**Src-like-adapter (SLA) in Homo sapiens**

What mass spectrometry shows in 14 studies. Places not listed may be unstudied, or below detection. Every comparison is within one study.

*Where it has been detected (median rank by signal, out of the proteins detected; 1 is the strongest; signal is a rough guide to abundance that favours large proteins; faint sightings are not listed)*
blood neutrophils: #3300 of 5000 (1 study)
vertebra bone marrow: #3500 of 5400 (1 study)
microglia: #4500 of 7200 (1 study)
Jurkat cells: #5600 of 8400 (2 studies, 5400 to 5800)
iPSC-derived macrophages: #6100 of 9100 (1 study)

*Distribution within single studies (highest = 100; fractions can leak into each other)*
COG-LL-317 cells 100, MOLT-17 cells 71, MOLT-16 cells 64, COG-LL-332h cells 59, down to BE-13 cells 6

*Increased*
10-week cortical organoids differentiated from human induced pluripotent stem cells vs human induced pluripotent stem cells (UCLiOO017-A-1 line); cortical organoids (IDMA medium) vs undifferentiated iPSCs: quantified only in IDMA organoid (n=3)
human iPSC-derived macrophages (KOLF2 line) differentiated in culture; LPS (24 h) vs unstimulated: 2-fold (n=3)
human Jurkat T cells; activation for 6 h vs unstimulated: 4-fold (n=3)
human Jurkat T cells; activation for 18 h vs unstimulated: 5-fold (n=3)
human U1 promonocytic cells latently infected with HIV-1; prostratin vs untreated: 1.9-fold (n=3)
human U1 promonocytic cells latently infected with HIV-1; DON plus prostratin vs untreated: 1.5-fold (n=3)
human U937 promonocytic cells; prostratin vs untreated: 1.9-fold (n=3)

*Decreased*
IL-2 expanded human MAIT cells isolated from blood and cultured; stimulation (anti-CD3/CD28, IL-12, IL-18, 18 h) vs IL-2 only: 1.6-fold (n=4)
extracellular vesicles secreted by human MOLM-14 acute myeloid leukemia cells; 100 nM crenolanib vs DMSO control: 3.3-fold (n=3)
extracellular vesicles secreted by human MOLM-14 acute myeloid leukemia cells; 10 nM crenolanib plus 50 nM HPI-1 vs DMSO control: 2.6-fold (n=3)

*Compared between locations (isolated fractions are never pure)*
extracellular vesicles from conditioned medium of human Jurkat cells; 100,000 g pellet vs 10,000 g pellet: 3.1-fold higher (n=3)

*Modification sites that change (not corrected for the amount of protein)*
S190 phosphorylation (Q13239): washed blood platelets from healthy adult volunteers; CRP-XL (10 µg/ml, 5 min) vs resting: 1.3-fold lower (n=5)
S190 phosphorylation (Q13239): human Jurkat T cells; activation for 18 h vs unstimulated: 2.8-fold higher (n=3)